FA 5:0

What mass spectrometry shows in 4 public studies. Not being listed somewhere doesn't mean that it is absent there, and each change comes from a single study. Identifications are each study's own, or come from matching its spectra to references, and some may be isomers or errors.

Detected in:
cerebrospinal fluid (Homo sapiens): 1 study
blood serum (Homo sapiens): 1 study
MDS-L cells (Homo sapiens): 1 study
liver (Macaca fascicularis): 1 study
cultured cells (Salmonella enterica): 1 study

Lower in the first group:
400 µM H2O2 (30 min) vs untreated, in Salmonella enterica cells grown in MOPS-glucose minimal medium: 3.1× (n=5)